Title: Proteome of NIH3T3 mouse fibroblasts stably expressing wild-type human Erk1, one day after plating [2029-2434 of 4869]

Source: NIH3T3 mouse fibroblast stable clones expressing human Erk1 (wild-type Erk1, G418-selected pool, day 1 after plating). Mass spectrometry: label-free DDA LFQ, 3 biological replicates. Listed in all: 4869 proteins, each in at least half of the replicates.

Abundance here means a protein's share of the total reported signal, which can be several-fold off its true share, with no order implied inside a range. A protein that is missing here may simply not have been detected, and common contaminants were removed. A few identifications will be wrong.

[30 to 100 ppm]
* Aarsd1
* Aatf
* Abcf3
* Ablim1
* Acap2
* Acsl1
* Acsl4
* Acyp1
* Acyp2
* Adprs
* Aga
* Agk
* Ago2
* Akr7a2
* Akt1
* Aldh3a1
* Alg2
* Alg5
* Amacr
* Ampd2
* Ampd3
* Anapc1
* Anapc4
* Ap3m1
* Apeh
* Apool
* Appl1
* Arfgef1
* Arglu1
* Arhgef7
* Arl6
* Arpp19
* Arsa
* Aspscr1
* Atl2
* Atp6v0a1
* Atxn2
* Axl
* Bcat2
* Bccip
* Bckdha
* Bicd2
* Bpnt1
* Bud31
* Ca13
* Cand2
* Cask
* Cbfb
* Cbx1
* Ccdc124
* Ccdc88a
* Ccdc93
* Ccn1
* Cd151
* Cdc123
* Cdc20
* Cdc23
* Cdc27
* Cdc73
* Cdipt
* Cdk11b
* Cdk14
* Celf2
* Cep55
* Cers2
* Chm
* Chmp2a
* Chp1
* Chtop
* Cip2a
* Cisd2
* Ckap2
* Clasp2
* Clip2
* Clpx
* Cmtr1
* Cnpy3
* Cox15
* Cpsf1
* Cpt1a
* Cr1l
* Csnk1d/Csnk1e
* Cstf1
* Cstf2
* Cstf3
* Ctr9
* Ctsl
* Cul4b
* Dag1
* Dap3
* Dctn3
* Ddi2
* Ddrgk1
* Ddx3y
* Ddx47
* Ddx56
* Degs1
* Dennd4c
* Dhcr24
* Dhrs9
* Dhx29
* Dhx30
* Dnajc11
* Dpp7
* Dpp9
* Dpy30
* Dtymk
* Dusp3
* Dynll2
* Eef1e1
* Eef2k
* Eif1ad
* Eif2b1
* Eif2b4
* Eif2d
* Elp2
* Emc7
* Emc8
* Eml1
* Endod1
* Ermp1
* Etfdh
* Ethe1
* Exoc2
* Fads3
* Fam3c
* Fam98a
* Fdxr
* Fip1l1
* Fmr1
* Fndc3b
* Fto
* Fxr2
* Gatad2a
* Gatad2b
* Gcat
* Get4
* Ghitm
* Glipr2
* Gltp
* Gna13
* Gnai3
* Gnaq
* Gne
* Gnl1
* Golim4
* Gphn
* Gpt2
* Grb14
* Gsk3b
* Gss
* Gtf2f1
* Gtf2f2
* Guk1
* Gyg1
* Hccs
* Hdac2
* Hdac7
* Heatr5a
* Hebp1
* Hectd1
* Hint2
* Hip1r
* Hmbs
* Hmgn5
* Hmmr
* Htatsf1
* Htra2
* Ifitm2
* Igf2r
* Ikbip
* Incenp
* Iqsec1
* Ist1
* Itm2b
* Kif23
* Kif2a
* Klhl22
* Lactb2
* Lancl2
* Lgalsl
* Lin7c
* Llgl1
* Lrch4
* Lsg1
* Lsm4
* Lsm6
* Luc7l3
* Lypla1
* Lztfl1
* Macroh2a1
* Map1lc3b
* Map2k4
* Map4k5
* Mapk3
* Mapkapk2
* Mapre2
* Mecr
* Metap1
* Micall2
* Micos13
* Mix23
* Mmp14
* Mms19
* Mob4
* Morf4l1
* Morf4l2
* Mrc2
* Mri1
* Mrpl19
* Mrpl37
* Mrpl45
* Mrps22
* Mrps27
* Mrps30
* Mrps31
* Mrps34
* Mta1
* Mtatp8
* Mtx2
* Mxra7
* Myh7/Myh6
* Myo18a
* Nck1
* Ncoa5
* Ncstn
* Ndc1
* Ndufa10
* Ndufa9
* Ndufv1
* Nemf
* Nfu1
* Nhlrc2
* Nit2
* Nle1
* Noc2l
* Nol6
* Nr3c1
* Nudt16l1
* Nup54
* Nup88
* Obsl1
* Pacs1
* Pak1ip1
* Papola
* Parp3
* Pcca
* Pdhx
* Pdlim7
* Pex5
* Pfdn1
* Pfn2
* Pgam5
* Pgm3
* Phpt1
* Pi4ka
* Pkn2
* Plgrkt
* Plk1
* Pnkp
* Pofut2
* Poglut1
* Pola1
* Poldip3
* Polr1b
* Polr1c
* Polr2c
* Ppa2
* Ppan
* Ppie
* Ppm1f
* Ppme1
* Ppp1r11
* Ppp1r13l
* Ppp1r14b
* Ppp3r1
* Ppp4c
* Ppp4r2
* Prcp
* Prim2
* Prkag1
* Prnp
* Prune1
* Psme4
* Pter
* Ptgs2
* Ptpn1
* Pus1
* Rab11fip5
* Rab31
* Rab32
* Rab35
* Rabep1
* Rabep2
* Rad23a
* Rae1
* Rbms2
* Rbx1
* Rfc5
* Rhoc
* Ripk1
* Ripk3
* Rnf20
* Rnmt
* Rpap3
* Rpf2
* Rprd1b
* Rras
* Rrp1
* Rrp9
* Rwdd1
* Scrib
* Sdad1
* Sec11a
* Sec16a
* Sf3a2
* Sh3pxd2a
* Sigmar1
* Slc39a7
* Slc6a9
* Slco2a1
* Slirp
* Smarcb1
* Snap47
* Snrpc
* Snx17
* Snx27
* Snx7
* Sord
* Spcs1
* Srp14
* Srsf10
* Ssr3
* Stam2
* Stau1
* Strip1
* Stx5
* Stxbp3
* Sumf2
* Sumo1
* Sun1
* Tacc2
* Tax1bp3
* Tbc1d8b
* Tbc1d9b
* Tes
* Tex264
* Tfam
* Thbs1
* Thumpd3
* Tial1
* Timp3
* Tm9sf2
* Tmco1
* Tmed4
* Tmem106b
* Tmem14c
* Tmem165
* Tmem263
* Tmem33
* Tns2
* Tom1l2
* Tomm20
* Tra2a
* Tradd
* Tram1
* Trappc11
* Trappc5
* Trim32
* Trmt10c
* Trmt112
* Tsfm
* Tspan3
* Ttc1
* Tuba1c
* Tubb3
* Txndc9
* Uap1
* Ube2h
* Ubl4a
* Ubr2
* Ufsp2
* Urod
* Usp10
* Utp14a
* Utp3
* Utp6
* Vbp1
* Vcpip1
* Vps25
* Vps50
* Vrk1
* Vta1
* Vti1b
* Wbp2
* Wdr75
* Wipi2
* Xab2
* Xpo7
* Xrcc6
* Yme1l1
* Ythdf3
* Zc3h11a
* Zc3h18
* Znf326
* Znf638